## TMLHE, Trimethyllysine dioxygenase, mitochondrial, Gallus gallus

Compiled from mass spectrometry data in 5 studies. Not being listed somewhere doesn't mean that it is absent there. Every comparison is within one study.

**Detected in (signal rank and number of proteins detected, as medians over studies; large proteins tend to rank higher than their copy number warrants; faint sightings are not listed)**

DF-1 cells: no. 1100 of 2800 (1 study)
DF-1 cells (Gallus gallus with Infectious bursal disease virus): no. 1500 of 2900 (1 study)
midbrain: no. 2300 of 5800 (1 study)
liver: no. 2600 of 5300 (1 study)
DT40 cells: no. 3700 of 6100 (1 study)

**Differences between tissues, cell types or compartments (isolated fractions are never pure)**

Gallus gallus embryo cells | migrasomes (trypsin) vs cell body | 1.9-fold higher (n=2)